Rattus norvegicus Solute carrier family 25 member 32 (Slc25a32)

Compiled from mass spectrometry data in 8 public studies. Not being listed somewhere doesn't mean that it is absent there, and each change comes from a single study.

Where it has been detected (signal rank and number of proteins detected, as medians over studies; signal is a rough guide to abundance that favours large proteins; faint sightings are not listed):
heart: rank 3200 of 6700 (1 study)
liver: rank 3000 of 5600 (2 studies, 2200 to 3800)
RCS cells: rank 2300 of 3400 (1 study)
left ventricle: rank 3600 of 5400 (1 study)
frontal cortex: rank 4300 of 6700 (1 study)
bone marrow mesenchymal stromal cells: rank 4700 of 7300 (1 study)

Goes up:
bile acid diet (1% w/w, 10 days) vs control diet, in colonic epithelial cells isolated from male Wistar Munich rats: 1.3-fold (n=5)